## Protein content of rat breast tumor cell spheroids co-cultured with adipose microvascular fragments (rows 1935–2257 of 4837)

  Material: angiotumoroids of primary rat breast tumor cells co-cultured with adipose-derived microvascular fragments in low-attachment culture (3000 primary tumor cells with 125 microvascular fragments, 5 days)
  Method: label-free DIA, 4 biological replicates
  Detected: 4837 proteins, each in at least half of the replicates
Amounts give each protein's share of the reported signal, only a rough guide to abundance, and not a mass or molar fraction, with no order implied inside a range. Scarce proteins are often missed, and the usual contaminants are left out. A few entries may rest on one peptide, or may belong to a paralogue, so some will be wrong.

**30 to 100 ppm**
  AABR07044383.1, Ig-like domain-containing protein
  Abcc1, Multidrug resistance-associated protein 1
  Abcf1, ATP-binding cassette sub-family F member 1
  Abcf2, ATP binding cassette subfamily F member 2
  Abhd6, Monoacylglycerol lipase ABHD6
  Acads, Short-chain specific acyl-CoA dehydrogenase, mitochondrial
  Acsl3, Fatty acid CoA ligase Acsl3
  Acss2, propionate--CoA ligase
  Acyp1, Acylphosphatase
  Adsl, Adenylosuccinate lyase
  Agfg1, Arf-GAP domain and FG repeat-containing protein 1
  Agk, Acylglycerol kinase, mitochondrial
  Aip, AH receptor-interacting protein
  Alcam, CD166 antigen
  Aldh3b1, Aldehyde dehydrogenase family 3 member B1
  Alg11, GDP-Man:Man(3)GlcNAc(2)-PP-Dol alpha-1,2-mannosyltransferase
  Ankrd17, Ankyrin repeat domain 17
  Antxr2, Anthrax toxin receptor
  Ap3s1, Adaptor related protein complex 3 subunit sigma 1
  Apaf1, Apoptotic protease-activating factor 1
  Arfgap2, ADP-ribosylation factor GTPase-activating protein 2
  Arfgap3, ADP-ribosylation factor GTPase-activating protein 3
  Arih1, RBR-type E3 ubiquitin transferase
  Arl2, ADP-ribosylation factor-like protein 2
  Arln, Sarcoplasmic/endoplasmic reticulum calcium ATPase regulator ARLN
  Atad1, Outer mitochondrial transmembrane helix translocase
  Atp13a1, Endoplasmic reticulum transmembrane helix translocase
  Atp1b1, Sodium/potassium-transporting ATPase subunit beta-1
  Atp6v1h, V-type proton ATPase subunit H
  Atp8a1, Phospholipid-transporting ATPase
  B4galt5, Beta-1,4-galactosyltransferase
  Bcat2, Branched-chain-amino-acid aminotransferase, mitochondrial
  Bcl2l1, Bcl-2-like protein 1
  Bcl2l13, BCL2 like 13
  Bdh1, D-beta-hydroxybutyrate dehydrogenase, mitochondrial
  Bet1, BET1 homolog
  Bgn, Biglycan
  Bst2, Bone marrow stromal antigen 2
  C1h11orf58, Small acidic protein
  Ca2, Carbonic anhydrase 2
  Ca4, Carbonic anhydrase 4
  Camk1, Calcium/calmodulin-dependent protein kinase type 1
  Capn1, Calpain-1 catalytic subunit
  Cavin3, Caveolae-associated protein 3
  Cbx1, Chromobox 1
  Cd82, CD82 antigen
  Cdk5, Cyclin-dependent kinase 5
  Cers5, Ceramide synthase 5
  Cisd2, CDGSH iron-sulfur domain-containing protein 2
  Ckap5, Cytoskeleton associated protein 5
  Ckb, Creatine kinase B-type
  Clmp, CXADR-like membrane protein
  Clpx, ATP-dependent clpX-like chaperone, mitochondrial
  Cluh, Clustered mitochondria protein homolog
  Cmc1, COX assembly mitochondrial protein
  Cnp, 2',3'-cyclic-nucleotide 3'-phosphodiesterase
  Col1a1, Collagen alpha-1(I) chain
  Col3a1, Collagen alpha-1(III) chain
  Col6a1, Collagen type VI alpha 1 chain
  Col6a2, Collagen type VI alpha 2 chain
  Commd2, COMM domain containing 2
  Commd4, COMM domain containing 4
  Cops8, COP9 signalosome complex subunit 8
  Cox7a2, Cytochrome c oxidase subunit 7A2, mitochondrial
  Cpd, Carboxypeptidase D
  Cpox, Oxygen-dependent coproporphyrinogen-III oxidase, mitochondrial
  Creld1, Protein disulfide isomerase Creld1
  Crtap, Cartilage associated protein-like 1
  Ctnnbl1, Beta-catenin-like protein 1
  Ctps2, CTP synthase 2
  Cul4b, Cullin 4B
  Cyp20a1, Cytochrome P450 20A1
  Czib, CXXC motif containing zinc binding protein
  Dctn3l1, Dynactin 3-like 1
  Ddah2, Putative hydrolase DDAH2
  Ddx17, DEAD box helicase 17
  Degs1, Sphingolipid delta(4)-desaturase DES1
  Denr, Density-regulated protein
  Dera, deoxyribose-phosphate aldolase
  Dhrs7b, Dehydrogenase/reductase SDR family member 7B
  Diaph1, Protein diaphanous homolog 1
  Dnajb12, DnaJ heat shock protein family (Hsp40) member B12
  Dnajc13, DnaJ heat shock protein family (Hsp40) member C13
  Dnase2, Deoxyribonuclease-2-alpha
  Dpy30, Protein dpy-30 homolog
  Drg2, Developmentally regulated GTP binding protein 2
  Dynll1, Dynein light chain 1, cytoplasmic
  Ebp, 3-beta-hydroxysteroid-Delta(8),Delta(7)-isomerase
  Echdc1, Ethylmalonyl-CoA decarboxylase
  Echdc2, Enoyl CoA hydratase domain containing 2
  Edf1, Endothelial differentiation-related factor 1
  Eef1e1, Eukaryotic translation elongation factor 1 epsilon 1
  Efl1, Elongation factor like GTPase 1
  Eif2b2, Translation initiation factor eIF2B subunit beta
  Eif2b5, Translation initiation factor eIF2B subunit epsilon
  Eif4g2, Eukaryotic translation initiation factor 4, gamma 2
  Emc3, ER membrane protein complex subunit 3
  Emc4, ER membrane protein complex subunit 4
  Eng, Endoglin
  Entpd5, Ectonucleoside triphosphate diphosphohydrolase 5
  Epdr1, Mammalian ependymin-related protein 1
  Fahd1, Oxaloacetate tautomerase FAHD1, mitochondrial
  Fahd2a, Oxaloacetate tautomerase Fahd2a, mitochondrial
  Fam120a, Family with sequence similarity 120A
  Fam50a, Family with sequence similarity 50, member A
  Fcgrt, IgG receptor FcRn large subunit p51
  Fen1, Flap endonuclease 1
  Fnta, Protein farnesyltransferase/geranylgeranyltransferase type-1 subunit alpha
  Fosl2, Fos-related antigen 2
  Frrs1, Ferric-chelate reductase 1
  Fxyd2, Sodium/potassium-transporting ATPase subunit gamma
  G6pc3, Glucose-6-phosphatase 3
  Galk2, N-acetylgalactosamine kinase
  Galnt2, Polypeptide N-acetylgalactosaminyltransferase
  Gde1, Glycerophosphodiester phosphodiesterase 1
  Get4, Guided entry of tail-anchored proteins factor 4
  Ggcx, Vitamin K-dependent gamma-carboxylase
  Git1, ARF GTPase-activating protein GIT1
  Glg1, Golgi apparatus protein 1
  Glul, Glutamine synthetase
  Gmppa, Mannose-1-phosphate guanylyltransferase regulatory subunit alpha
  Golga2, Golgin subfamily A member 2
  Gsdmd, Gasdermin D
  Gspt2, G1 to S phase transition 2
  Gstt1, Glutathione S-transferase theta-1
  H1-5, Histone H1.5
  H2ax, Histone H2A
  H4f3, H1.3 linker histone, cluster member
  Hcfc1, Host cell factor 1
  Herc4, Probable E3 ubiquitin-protein ligase HERC4
  Hmga2, High mobility group AT-hook 2
  Hnrnpc, Heterogeneous nuclear ribonucleoprotein C
  Hnrnpdl, Heterogeneous nuclear ribonucleoprotein D-like
  Hnrnpl, Heterogeneous nuclear ribonucleoprotein L
  Hnrnpll, Heterogeneous nuclear ribonucleoprotein L-like
  Hnrnpm, Heterogeneous nuclear ribonucleoprotein M
  Hnrnpul1, Heterogeneous nuclear ribonucleoprotein U-like 1
  Hook3, Hook microtubule-tethering protein 3
  Hs1bp3, HCLS1 binding protein 3
  Hs2st1, Heparan sulfate 2-O-sulfotransferase 1
  Hyi, Putative hydroxypyruvate isomerase
  Ide, Insulin-degrading enzyme
  Igtp, Interferon gamma induced GTPase
  Il1rn, Interleukin-1 receptor antagonist protein
  Irgm, Immunity-related GTPase family M protein
  Iscu, Iron-sulfur cluster assembly enzyme
  Itgb5, Integrin beta
  Jmjd7, Jumonji domain containing 7
  Jpt2, Jupiter microtubule associated homolog 2
  Klc1, Kinesin light chain 1
  Kpna6, Importin subunit alpha
  Krtcap2, Dolichyl-diphosphooligosaccharide--protein glycosyltransferase subunit KCP2
  Lbr, Delta(14)-sterol reductase LBR
  Letmd1, LETM1 domain containing 1
  Lnpk, Endoplasmic reticulum junction formation protein lunapark
  LOC100911361, Heterogeneous nuclear ribonucleoprotein A3-like
  Lpcat2, Lysophosphatidylcholine acyltransferase 2
  Lrrc47, Leucine rich repeat containing 47
  Lrrfip1, Leucine-rich repeat flightless-interacting protein 1
  Lsm3, U6 snRNA-associated Sm-like protein LSm3
  Lypla1, Acyl-protein thioesterase 1
  Map1a, Microtubule-associated protein 1A
  Map3k20, Mitogen-activated protein kinase kinase kinase 20
  Mapk9, Mitogen-activated protein kinase 9
  Mapkapk2, non-specific serine/threonine protein kinase
  Mavs, Mitochondrial antiviral-signaling protein
  Mcm2, DNA replication licensing factor MCM2
  Mfn2, Mitofusin-2
  Mia2, MIA SH3 domain ER export factor 2
  Mien1, Migration and invasion enhancer 1
  Mmp11, Stromelysin-3
  Mmp2, 72 kDa type IV collagenase
  Mmut, Methylmalonyl-CoA mutase, mitochondrial
  Mob4, MOB-like protein phocein
  Mon2, Protein MON2 homolog
  Mpc1, Mitochondrial pyruvate carrier 1
  Mpst, 3-mercaptopyruvate sulfurtransferase
  Mrc2, C-type mannose receptor 2
  Mrps22, Mitochondrial ribosomal protein S22
  Mrps34, Mitochondrial ribosomal protein S34
  Mt-co2, Cytochrome c oxidase subunit 2
  Mtch1, Mitochondrial carrier 1
  Myadm, Myeloid-associated differentiation marker
  Myo1d, Unconventional myosin-Id
  Nab2, Ngfi-A binding protein 2
  Naglu, N-acetyl-alpha-glucosaminidase
  Napg, NSF attachment protein gamma
  Ncam1, Neural cell adhesion molecule 1
  Ndufb5, NADH dehydrogenase [ubiquinone] 1 beta subcomplex subunit 5, mitochondrial
  Ndufs2, NADH dehydrogenase [ubiquinone] iron-sulfur protein 2, mitochondrial
  Nedd4l, HECT-type E3 ubiquitin transferase
  Nfkb1, Nuclear factor NF-kappa-B p105 subunit
  Nfu1, NFU1 iron-sulfur cluster scaffold homolog, mitochondrial
  Nln, Neurolysin, mitochondrial
  Nmes1, Normal mucosa of esophagus-specific gene 1 protein
  Nono, Non-POU domain-containing octamer-binding protein
  Npepl1, Aminopeptidase-like 1
  Npl, N-acetylneuraminate lyase
  Nr3c1, Glucocorticoid receptor
  Nudcd2, NudC domain-containing protein 2
  Ogt, UDP-N-acetylglucosamine--peptide N-acetylglucosaminyltransferase 110 kDa subunit
  Osbp, Oxysterol-binding protein
  Pars2, Probable proline--tRNA ligase, mitochondrial
  Parva, Alpha-parvin
  Pck2, phosphoenolpyruvate carboxykinase (GTP)
  Pepd, Xaa-Pro dipeptidase
  Pfkm, ATP-dependent 6-phosphofructokinase, muscle type
  Pgp, Glycerol-3-phosphate phosphatase
  Phlda1, Pleckstrin homology-like domain family A member 1
  Pkd2, Polycystin 2, transient receptor potential cation channel
  Pkp1, Plakophilin 1
  Plod2, Procollagen-lysine,2-oxoglutarate 5-dioxygenase 2
  Plscr1, Phospholipid scramblase 1
  Plscr3, Phospholipid scramblase 3
  Pnpla6, Patatin-like phospholipase domain containing 6
  Pnpt1, polyribonucleotide nucleotidyltransferase
  Podxl, Podocalyxin
  Poglut1, Protein O-glucosyltransferase 1
  Poglut3, Protein O-glucosyltransferase 3
  Ppp5c, Serine/threonine-protein phosphatase 5
  Prkcd, Protein kinase C delta type
  Prps1, Ribose-phosphate pyrophosphokinase 1
  Ptges2, Prostaglandin E synthase 2
  Ptgfrn, Prostaglandin F2 receptor negative regulator
  Ptgr3, Zinc binding alcohol dehydrogenase, domain containing 2
  Ptpa, Serine/threonine-protein phosphatase 2A activator
  Ptpmt1, Phosphatidylglycerophosphatase and protein-tyrosine phosphatase 1
  Ptpn12, Tyrosine-protein phosphatase non-receptor type 12
  Ptpn23, Tyrosine-protein phosphatase non-receptor type 23
  Q5U2Q3, Ester hydrolase C11orf54 homolog
  Qng1, Queuosine salvage protein
  Rab13, Ras-related protein Rab-13
  Rabggta, Geranylgeranyl transferase type-2 subunit alpha
  Rabif, Guanine nucleotide exchange factor MSS4
  Rad23a, UV excision repair protein RAD23
  Ranbp3, RAN binding protein 3
  Rap1gds1, Rap1 GTPase-GDP dissociation stimulator 1
  Rap2b, Ras-related protein Rap-2b
  Rbbp4, RB binding protein 4, chromatin remodeling factor
  Rcc1, Regulator of chromosome condensation 1
  Rdh11, NADP-retinol dehydrogenase
  Rdh14, Retinol dehydrogenase 14
  Rmdn3, Regulator of microtubule dynamics protein 3
  Rnf149, Ring finger protein 149
  Rock1, Rho-associated protein kinase 1
  Rock2, Rho-associated protein kinase 2
  Rpe, Ribulose-phosphate 3-epimerase
  Rprd1b, Regulation of nuclear pre-mRNA domain-containing protein
  RT1-Bb, Rano class II histocompatibility antigen, B-1 beta chain
  Rwdd1, RWD domain-containing protein 1
  S100g, Protein S100-G
  Scarb1, Scavenger receptor class B member 1
  Sec24a, SEC24 homolog A, COPII coat complex component
  Sec24b, SEC24 homolog B, COPII coat complex component
  Sec61a2, SEC61 translocon subunit alpha 2
  Selenbp1, Methanethiol oxidase
  Selenoo, Selenoprotein O
  Serpina10, Protein Z-dependent protease inhibitor
  Sf3b1, Splicing factor 3b, subunit 1
  Sf3b3, Splicing factor 3b, subunit 3
  Sh3pxd2b, SH3 and PX domains 2B
  Shfl, Shiftless antiviral inhibitor of ribosomal frameshifting protein homolog
  Skic2, Ski2 like RNA helicase
  Slc11a1, Natural resistance-associated macrophage protein 1
  Slc16a3, Monocarboxylate transporter 4
  Slc1a5, Neutral amino acid transporter B(0)
  Slc27a4, Solute carrier family 27 member 4
  Slc2a3, Solute carrier family 2, facilitated glucose transporter member 3
  Slc7a11, Solute carrier family 7 member 11
  Snapin, SNARE-associated protein Snapin
  Sncg, Gamma-synuclein
  Snf8, Vacuolar-sorting protein SNF8
  Snrpa, U1 small nuclear ribonucleoprotein A
  Snu13, NHP2-like protein 1
  Sparc, SPARC
  Spg21, Maspardin
  Spryd4, SPRY domain-containing protein 4
  Sptlc1, Serine palmitoyltransferase 1
  Sqstm1, Sequestosome-1
  Sra1, Steroid receptor RNA activator 1
  Srsf7, Serine and arginine rich splicing factor 7
  Srxn1, sulfiredoxin
  Stat3, Signal transducer and activator of transcription 3
  Stat6, Signal transducer and activator of transcription
  Stau1, Staufen double-stranded RNA binding protein 1
  Strn3, Striatin-3
  Supt5h, Transcription elongation factor SPT5
  Synj2bp, Synaptojanin-2-binding protein
  Syvn1, Synoviolin 1
  Tbc1d9b, TBC1 domain family member 9B
  Tial1, Tia1 cytotoxic granule-associated RNA binding protein-like 1
  Tkfc, Triokinase/FMN cyclase
  Tmed1, Transmembrane emp24 domain-containing protein 1
  Tmem214, Transmembrane protein 214
  Tmod3, Tropomodulin 3
  Tmx2, Thioredoxin-related transmembrane protein 2
  Tnpo2, Transportin 2
  Top1, DNA topoisomerase 1
  Trappc2l, Trafficking protein particle complex subunit 2-like protein
  Trnt1, tRNA nucleotidyl transferase 1
  Trpv2, Transient receptor potential cation channel subfamily V member 2
  Tsfm, Elongation factor Ts, mitochondrial
  Tsg101, Tumor susceptibility gene 101 protein
  Txnrd2, Thioredoxin reductase 2, mitochondrial
  Ube2l6, Ubiquitin/ISG15-conjugating enzyme E2 L6
  Ubqln4, Ubiquilin 4
  Ufl1, E3 UFM1-protein ligase 1
  Ugt1a6, UDP-glucuronosyltransferase 1A6
  Upf1, UPF1, RNA helicase and ATPase
  Usp7, Ubiquitin carboxyl-terminal hydrolase 7
  Vac14, Protein VAC14 homolog
  Vcan, Versican core protein
  Vmp1, Vacuole membrane protein 1
  Vta1, Vesicle trafficking 1
  Wdr44, WD repeat-containing protein 44
  Wdr77, Methylosome protein WDR77
  Wipi2, WD repeat domain phosphoinositide-interacting protein 2
  Wls, Protein wntless homolog
  Wnk1, Serine/threonine-protein kinase WNK1
  Yipf3, Protein YIPF3
  Yipf5, Protein YIPF5
  Zfpl1, Zinc finger protein-like 1
  Zranb2, Zinc finger Ran-binding domain-containing protein 2